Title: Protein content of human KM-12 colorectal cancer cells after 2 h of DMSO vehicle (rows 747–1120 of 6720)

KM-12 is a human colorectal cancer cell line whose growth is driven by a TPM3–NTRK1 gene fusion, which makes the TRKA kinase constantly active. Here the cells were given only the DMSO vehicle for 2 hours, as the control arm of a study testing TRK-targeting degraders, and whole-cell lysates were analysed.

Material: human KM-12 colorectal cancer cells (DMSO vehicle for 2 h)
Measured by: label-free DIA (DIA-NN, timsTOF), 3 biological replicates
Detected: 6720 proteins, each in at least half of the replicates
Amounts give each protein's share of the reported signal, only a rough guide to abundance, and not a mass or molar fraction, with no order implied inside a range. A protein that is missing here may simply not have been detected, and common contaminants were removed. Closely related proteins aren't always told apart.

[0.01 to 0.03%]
AATF – Protein AATF
ABCD3 – ATP-binding cassette sub-family D member 3
ABCF1 – ATP-binding cassette sub-family F member 1
ACOT9 – Acyl-coenzyme A thioesterase 9, mitochondrial
ACTR3 – Actin-related protein 3
ADAR – Double-stranded RNA-specific adenosine deaminase
ADD1 – Alpha-adducin
ADD3 – Gamma-adducin
ADNP – Activity-dependent neuroprotector homeobox protein
AFG3L2 – Mitochondrial inner membrane m-AAA protease component AFG3L2
AIMP1 – Aminoacyl tRNA synthase complex-interacting multifunctional protein 1
AK2 – Adenylate kinase 2, mitochondrial
ALDH3A2 – Aldehyde dehydrogenase family 3 member A2
ANKRD22 – Ankyrin repeat domain-containing protein 22
ANLN – Anillin
ANP32E – Acidic leucine-rich nuclear phosphoprotein 32 family member E
AP2A1 – AP-2 complex subunit alpha-1
AP2A2 – AP-2 complex subunit alpha-2
AP2M1 – AP-2 complex subunit mu
AP3B1 – AP-3 complex subunit beta-1
AP3D1 – AP-3 complex subunit delta-1
ARF4 – ADP-ribosylation factor 4
ARL1 – ADP-ribosylation factor-like protein 1
ARPC1B – Actin-related protein 2/3 complex subunit 1B
ARPC2 – Actin-related protein 2/3 complex subunit 2
ARPC5 – Actin-related protein 2/3 complex subunit 5
ATAD3A – ATPase family AAA domain-containing protein 3A
ATP2A2 – Sarcoplasmic/endoplasmic reticulum calcium ATPase 2
ATP5IF1 – ATPase inhibitor, mitochondrial
ATP6V1A – V-type proton ATPase catalytic subunit A
ATP6V1G1 – V-type proton ATPase subunit G 1
ATXN2 – Ataxin-2
ATXN2L – Ataxin-2-like protein
BANF1 – Barrier-to-autointegration factor
BCAP31 – B-cell receptor-associated protein 31
BCAS2 – Pre-mRNA-splicing factor SPF27
BOP1 – Ribosome biogenesis protein BOP1
BTF3 – Transcription factor BTF3
BUD31 – Protein BUD31 homolog
BZW2 – eIF5-mimic protein 1
CACYBP – Calcyclin-binding protein
CALM1/CALM2/CALM3 – Calmodulin-1
CAND1 – Cullin-associated NEDD8-dissociated protein 1
CAPN1 – Calpain-1 catalytic subunit
CAPZB – F-actin-capping protein subunit beta
CARS1 – Cysteine--tRNA ligase, cytoplasmic
CAST – Calpastatin
CCDC124 – Coiled-coil domain-containing protein 124
CD109 – CD109 antigen
CD9 – CD9 antigen
CDC37 – Hsp90 co-chaperone Cdc37
CDC42 – Cell division control protein 42 homolog
CDK1 – Cyclin-dependent kinase 1
CHCHD3 – MICOS complex subunit MIC19
CHD8 – Chromodomain-helicase-DNA-binding protein 8
CIRBP – Cold-inducible RNA-binding protein
CLNS1A – Methylosome subunit pICln
CMAS – N-acylneuraminate cytidylyltransferase
CNBP – CCHC-type zinc finger nucleic acid binding protein
COPE – Coatomer subunit epsilon
COPZ1 – Coatomer subunit zeta-1
COX5B – Cytochrome c oxidase subunit 5B, mitochondrial
COX6B1 – Cytochrome c oxidase subunit 6B1
CPNE1 – Copine-1
CPSF3 – Cleavage and polyadenylation specificity factor subunit 3
CPSF6 – Cleavage and polyadenylation specificity factor subunit 6
CSNK1A1 – Casein kinase I isoform alpha
CSRP1 – Cysteine and glycine-rich protein 1
CSTF3 – Cleavage stimulation factor subunit 3
CTBP1 – C-terminal-binding protein 1
CTBP2 – C-terminal-binding protein 2
CTNNB1 – Catenin beta-1
CUL4A – Cullin-4A
CYC1 – Cytochrome c1, heme protein, mitochondrial
DAD1 – Dolichyl-diphosphooligosaccharide--protein glycosyltransferase subunit DAD1
DAP3 – Small ribosomal subunit protein mS29
DAZAP1 – DAZ-associated protein 1
DDB1 – DNA damage-binding protein 1
DDT – D-dopachrome decarboxylase
DDX42 – ATP-dependent RNA helicase DDX42
DDX54 – ATP-dependent RNA helicase DDX54
DECR1 – 2,4-dienoyl-CoA reductase [(3E)-enoyl-CoA-producing], mitochondrial
DHX30 – ATP-dependent RNA helicase DHX30
DHX37 – Probable ATP-dependent RNA helicase DHX37
DIS3 – Exosome complex exonuclease RRP44
DLST – Dihydrolipoyllysine-residue succinyltransferase component of 2-oxoglutarate dehydrogenase complex, mitochondrial
DNAJC3 – DnaJ homolog subfamily C member 3
DNM1L – Dynamin-1-like protein
DOCK5 – Dedicator of cytokinesis protein 5
DPYSL2 – Dihydropyrimidinase-related protein 2
EBNA1BP2 – Probable rRNA-processing protein EBP2
ECT2 – Protein ECT2
EDC4 – Enhancer of mRNA-decapping protein 4
EFHD2 – EF-hand domain-containing protein D2
EIF2AK2 – Interferon-induced, double-stranded RNA-activated protein kinase
EIF3K – Eukaryotic translation initiation factor 3 subunit K
EIF5B – Eukaryotic translation initiation factor 5B
EMC1 – ER membrane protein complex subunit 1
EMC3 – ER membrane protein complex subunit 3
EML2 – Echinoderm microtubule-associated protein-like 2
ENY2 – Transcription and mRNA export factor ENY2
EPCAM – Epithelial cell adhesion molecule
EPHA2 – Ephrin type-A receptor 2
EPRS1 – Bifunctional glutamate/proline--tRNA ligase
EPS8 – Epidermal growth factor receptor kinase substrate 8
ESYT2 – Extended synaptotagmin-2
ETFB – Electron transfer flavoprotein subunit beta
ETHE1 – Persulfide dioxygenase ETHE1, mitochondrial
EXOSC6 – Exosome complex component MTR3
FAM162A – Protein FAM162A
FAM98A – Protein FAM98A
FIP1L1 – Pre-mRNA 3'-end-processing factor FIP1
FKBP11 – Peptidyl-prolyl cis-trans isomerase FKBP11
FKBP4 – Peptidyl-prolyl cis-trans isomerase FKBP4
FLII – Protein flightless-1 homolog
FUBP3 – Far upstream element-binding protein 3
GAK – Cyclin-G-associated kinase
GAR1 – H/ACA ribonucleoprotein complex subunit 1
GARS1 – Glycine--tRNA ligase
GET3 – ATPase GET3
GFPT1 – Glutamine--fructose-6-phosphate aminotransferase [isomerizing] 1
GLOD4 – Glyoxalase domain-containing protein 4
GMPS – GMP synthase [glutamine-hydrolyzing]
GNAS – Guanine nucleotide-binding protein G(s) subunit alpha isoforms short
GNL2 – Nucleolar GTP-binding protein 2
GRPEL1 – GrpE protein homolog 1, mitochondrial
GSTO1 – Glutathione S-transferase omega-1
GTF3C1 – General transcription factor 3C polypeptide 1
HADH – Hydroxyacyl-coenzyme A dehydrogenase, mitochondrial
HMGB3 – High mobility group protein B3
HSD17B2 – 17-beta-hydroxysteroid dehydrogenase type 2
HTATSF1 – 17S U2 SnRNP complex component HTATSF1
HYOU1 – Hypoxia up-regulated protein 1
IGF2BP2 – Insulin-like growth factor 2 mRNA-binding protein 2
INCENP – Inner centromere protein
INF2 – Inverted formin-2
IPO4 – Importin-4
IWS1 – Protein IWS1 homolog
JMJD6 – Bifunctional arginine demethylase and lysyl-hydroxylase JMJD6
KARS1 – Lysine--tRNA ligase
KIF2A – Kinesin-like protein KIF2A
KRAS – GTPase KRas
KRR1 – KRR1 small subunit processome component homolog
KTN1 – Kinectin
LARP1 – La-related protein 1
LAS1L – Ribosomal biogenesis protein LAS1L
LBR – Delta(14)-sterol reductase LBR
LLPH – Protein LLP homolog
LSM4 – U6 snRNA-associated Sm-like protein LSm4
LUC7L – Putative RNA-binding protein Luc7-like 1
LYAR – Cell growth-regulating nucleolar protein
LYN – Tyrosine-protein kinase Lyn
MANF – Mesencephalic astrocyte-derived neurotrophic factor
MARS1 – Methionine--tRNA ligase, cytoplasmic
MAT2A – S-adenosylmethionine synthase isoform type-2
MCCC2 – Methylcrotonoyl-CoA carboxylase beta chain, mitochondrial
MCTS1 – Malignant T-cell-amplified sequence 1
MCU – Calcium uniporter protein, mitochondrial
MPHOSPH10 – U3 small nucleolar ribonucleoprotein protein MPP10
MRGBP – MRG/MORF4L-binding protein
MRPL19 – Large ribosomal subunit protein bL19m
MRPL37 – Large ribosomal subunit protein mL37
MRPL41 – Large ribosomal subunit protein mL41
MRPS11 – Small ribosomal subunit protein uS11m
MRPS18B – Small ribosomal subunit protein mS40
MRPS28 – Small ribosomal subunit protein bS1m
MRPS7 – Small ribosomal subunit protein uS7m
MT-ATP6 – ATP synthase F(0) complex subunit a
MTA1 – Metastasis-associated protein MTA1
MTA2 – Metastasis-associated protein MTA2
MTHFD1L – Monofunctional C1-tetrahydrofolate synthase, mitochondrial
MTREX – Exosome RNA helicase MTR4
MTX1 – Metaxin-1
MUC13 – Mucin-13
MYO1C – Unconventional myosin-Ic
MYO1D – Unconventional myosin-Id
NAP1L1 – Nucleosome assembly protein 1-like 1
NAPA – Alpha-soluble NSF attachment protein
NCBP1 – Nuclear cap-binding protein subunit 1
NDUFA11 – NADH dehydrogenase [ubiquinone] 1 alpha subcomplex subunit 11
NDUFA5 – NADH dehydrogenase [ubiquinone] 1 alpha subcomplex subunit 5
NDUFA8 – NADH dehydrogenase [ubiquinone] 1 alpha subcomplex subunit 8
NDUFAF2 – NADH dehydrogenase [ubiquinone] 1 alpha subcomplex assembly factor 2
NDUFB10 – NADH dehydrogenase [ubiquinone] 1 beta subcomplex subunit 10
NDUFS1 – NADH-ubiquinone oxidoreductase 75 kDa subunit, mitochondrial
NDUFS7 – NADH dehydrogenase [ubiquinone] iron-sulfur protein 7, mitochondrial
NHERF1 – Na(+)/H(+) exchange regulatory cofactor NHE-RF1
NIFK – MKI67 FHA domain-interacting nucleolar phosphoprotein
NOC2L – Nucleolar complex protein 2 homolog
NOC3L – Nucleolar complex protein 3 homolog
NOC4L – Nucleolar complex protein 4 homolog
NOL10 – Nucleolar protein 10
NOL6 – Nucleolar protein 6
NOLC1 – Nucleolar and coiled-body phosphoprotein 1
NOMO1 – BOS complex subunit NOMO1
NOP10 – H/ACA ribonucleoprotein complex subunit 3
NOP16 – Nucleolar protein 16
NOSIP – Nitric oxide synthase-interacting protein
NT5E – 5'-nucleotidase
NUP107 – Nuclear pore complex protein Nup107
NUP188 – Nucleoporin NUP188
NUP210 – Nuclear pore membrane glycoprotein 210
NUP43 – Nucleoporin Nup43
NUP98 – Nuclear pore complex protein Nup98-Nup96
NXF1 – Nuclear RNA export factor 1
OAT – Ornithine aminotransferase, mitochondrial
OSBP – Oxysterol-binding protein 1
OXSR1 – Serine/threonine-protein kinase OSR1
PABPC4 – Polyadenylate-binding protein 4
PABPN1/BCL2L2 – Polyadenylate-binding protein 2
PAFAH1B1 – Platelet-activating factor acetylhydrolase IB subunit beta
PAFAH1B3 – Platelet-activating factor acetylhydrolase IB subunit alpha1
PDCD4 – Programmed cell death protein 4
PDHA1 – Pyruvate dehydrogenase E1 component subunit alpha, somatic form, mitochondrial
PDHB – Pyruvate dehydrogenase E1 component subunit beta, mitochondrial
PDHX – Pyruvate dehydrogenase protein X component, mitochondrial
PDLIM5 – PDZ and LIM domain protein 5
PELP1 – Proline-, glutamic acid- and leucine-rich protein 1
PFKL – ATP-dependent 6-phosphofructokinase, liver type
PGD – 6-phosphogluconate dehydrogenase, decarboxylating
PGLS – 6-phosphogluconolactonase
PGRMC1 – Membrane-associated progesterone receptor component 1
PHF5A – PHD finger-like domain-containing protein 5A
PKP2 – Plakophilin-2
PLCB3 – 1-phosphatidylinositol 4,5-bisphosphate phosphodiesterase beta-3
PNN – Pinin
PNP – Purine nucleoside phosphorylase
PNPT1 – Polyribonucleotide nucleotidyltransferase 1, mitochondrial
POLDIP3 – Polymerase delta-interacting protein 3
POLR1C – DNA-directed RNA polymerases I and III subunit RPAC1
POLR1G – DNA-directed RNA polymerase I subunit RPA34
POR – NADPH--cytochrome P450 reductase
PPIF – Peptidyl-prolyl cis-trans isomerase F, mitochondrial
PPIH – Peptidyl-prolyl cis-trans isomerase H
PPP2CA – Serine/threonine-protein phosphatase 2A catalytic subunit alpha isoform
PRKCSH – Glucosidase 2 subunit beta
PRMT1 – Protein arginine N-methyltransferase 1
PRPF31 – U4/U6 small nuclear ribonucleoprotein Prp31
PRPF38B – Pre-mRNA-splicing factor 38B
PRPF4 – U4/U6 small nuclear ribonucleoprotein Prp4
PSMA2 – Proteasome subunit alpha type-2
PSMA5 – Proteasome subunit alpha type-5
PSMA6 – Proteasome subunit alpha type-6
PSMB3 – Proteasome subunit beta type-3
PSMB5 – Proteasome subunit beta type-5
PSMC4 – 26S proteasome regulatory subunit 6B
PSMD11 – 26S proteasome non-ATPase regulatory subunit 11
PSMD12 – 26S proteasome non-ATPase regulatory subunit 12
PSMD13 – 26S proteasome non-ATPase regulatory subunit 13
PSMD14 – 26S proteasome non-ATPase regulatory subunit 14
PSMD7 – 26S proteasome non-ATPase regulatory subunit 7
PSME2 – Proteasome activator complex subunit 2
PTRH2 – Peptidyl-tRNA hydrolase 2, mitochondrial
PTTG1IP – Pituitary tumor-transforming gene 1 protein-interacting protein
PUM1 – Pumilio homolog 1
PUM3 – Pumilio homolog 3
PYCR1 – Pyrroline-5-carboxylate reductase 1, mitochondrial
RAB2A – Ras-related protein Rab-2A
RAB5C – Ras-related protein Rab-5C
RAB6A – Ras-related protein Rab-6A
RACGAP1 – Rac GTPase-activating protein 1
RAD21 – Double-strand-break repair protein rad21 homolog
RAD23B – UV excision repair protein RAD23 homolog B
RANBP1 – Ran-specific GTPase-activating protein
RANBP2 – E3 SUMO-protein ligase RanBP2
RAVER1 – Ribonucleoprotein PTB-binding 1
RBM47 – RNA-binding protein 47
RECQL – ATP-dependent DNA helicase Q1
RFC4 – Replication factor C subunit 4
RIF1 – Telomere-associated protein RIF1
RSU1 – Ras suppressor protein 1
S100A14 – Protein S100-A14
SAFB – Scaffold attachment factor B1
SAP18 – Histone deacetylase complex subunit SAP18
SARS1 – Serine--tRNA ligase, cytoplasmic
SART1 – U4/U6.U5 tri-snRNP-associated protein 1
SCYL2 – SCY1-like protein 2
SDC1 – Syndecan-1
SDHB – Succinate dehydrogenase [ubiquinone] iron-sulfur subunit, mitochondrial
SEC23B – Protein transport protein Sec23B
SEC24C – Protein transport protein Sec24C
SERPINB6 – Serpin B6
SERPINH1 – Serpin H1
SF3B5 – Splicing factor 3B subunit 5
SF3B6 – Splicing factor 3B subunit 6
SFN – 14-3-3 protein sigma
SGPL1 – Sphingosine-1-phosphate lyase 1
SH3BGRL3 – SH3 domain-binding glutamic acid-rich-like protein 3
SH3KBP1 – SH3 domain-containing kinase-binding protein 1
SKP1 – S-phase kinase-associated protein 1
SLC16A1 – Monocarboxylate transporter 1
SLC1A5 – Neutral amino acid transporter B(0)
SLC25A1 – Tricarboxylate transport protein, mitochondrial
SLC25A12 – Electrogenic aspartate/glutamate antiporter SLC25A12, mitochondrial
SLC25A4 – ADP/ATP translocase 1
SLC25A6 – ADP/ATP translocase 3
SMARCA4 – SWI/SNF-related matrix-associated actin-dependent regulator of chromatin subfamily A member 4
SMARCC2 – SWI/SNF complex subunit SMARCC2
SMC3 – Structural maintenance of chromosomes protein 3
SNRPC – U1 small nuclear ribonucleoprotein C
SNW1 – SNW domain-containing protein 1
SOD2 – Superoxide dismutase [Mn], mitochondrial
SON – Protein SON
SOX9 – Transcription factor SOX-9
SPTY2D1 – Protein SPT2 homolog
SQSTM1 – Sequestosome-1
SREK1 – Splicing regulatory glutamine/lysine-rich protein 1
SRP19 – Signal recognition particle 19 kDa protein
SRP72 – Signal recognition particle subunit SRP72
SRRM1 – Serine/arginine repetitive matrix protein 1
SRRT – Serrate RNA effector molecule homolog
SRSF4 – Serine/arginine-rich splicing factor 4
SRSF5 – Serine/arginine-rich splicing factor 5
SSB – Lupus La protein
SSBP1 – Single-stranded DNA-binding protein, mitochondrial
SSR1 – Translocon-associated protein subunit alpha
SUCLG1 – Succinate--CoA ligase [ADP/GDP-forming] subunit alpha, mitochondrial
SUPT5H – Transcription elongation factor SPT5
SUPV3L1 – ATP-dependent RNA helicase SUPV3L1, mitochondrial
TARS1 – Threonine--tRNA ligase 1, cytoplasmic
TCERG1 – Transcription elongation regulator 1
TFAM – Transcription factor A, mitochondrial
THEM6 – Protein THEM6
THRAP3 – Thyroid hormone receptor-associated protein 3
TJP2 – Tight junction protein 2
TM9SF3 – Transmembrane 9 superfamily member 3
TMED4 – Transmembrane emp24 domain-containing protein 4
TMED7 – Transmembrane emp24 domain-containing protein 7
TMED9 – Transmembrane emp24 domain-containing protein 9
TMEM214 – Transmembrane protein 214
TOE1 – Target of EGR1 protein 1
TOR1AIP1 – Torsin-1A-interacting protein 1
TPD52L2 – Tumor protein D54
TPM1 – Tropomyosin alpha-1 chain
TPR – Nucleoprotein TPR
TPX2 – Targeting protein for Xklp2
TRIM25 – E3 ubiquitin/ISG15 ligase TRIM25
TRMT10C – tRNA methyltransferase 10 homolog C
TRMT112 – Multifunctional methyltransferase subunit TRM112-like protein
TSPO – Translocator protein
TSR1 – Pre-rRNA-processing protein TSR1 homolog
TTLL12 – Tubulin--tyrosine ligase-like protein 12
TUBG1 – Tubulin gamma-1 chain
TXNDC12 – Thioredoxin domain-containing protein 12
UBAP2L – Ubiquitin-associated protein 2-like
UBE2L3 – Ubiquitin-conjugating enzyme E2 L3
UBE2N – Ubiquitin-conjugating enzyme E2 N
UBE2V1 – Ubiquitin-conjugating enzyme E2 variant 1
UNC45A – Protein unc-45 homolog A
UPF1 – Regulator of nonsense transcripts 1
UQCRC2 – Cytochrome b-c1 complex subunit 2, mitochondrial
UQCRFS1 – Cytochrome b-c1 complex subunit Rieske, mitochondrial
UQCRH – Cytochrome b-c1 complex subunit 6, mitochondrial
URB1 – Nucleolar pre-ribosomal-associated protein 1
USO1 – General vesicular transport factor p115
USP39 – Ubiquitin carboxyl-terminal hydrolase 39
USP7 – Ubiquitin carboxyl-terminal hydrolase 7
UTP15 – U3 small nucleolar RNA-associated protein 15 homolog
UTP18 – U3 small nucleolar RNA-associated protein 18 homolog
VASP – Vasodilator-stimulated phosphoprotein
VCL – Vinculin
VRK1 – Serine/threonine-protein kinase VRK1
WBP11 – WW domain-binding protein 11
WDR36 – WD repeat-containing protein 36
WDR75 – WD repeat-containing protein 75
WDR77 – Methylosome protein WDR77
XPNPEP1 – Xaa-Pro aminopeptidase 1
XPO1 – Exportin-1
YBX3 – Y-box-binding protein 3
YWHAH – 14-3-3 protein eta
ZC3H11A – Zinc finger CCCH domain-containing protein 11A
ZC3H15 – Zinc finger CCCH domain-containing protein 15
ZCCHC8 – Zinc finger CCHC domain-containing protein 8
ZFR – Zinc finger RNA-binding protein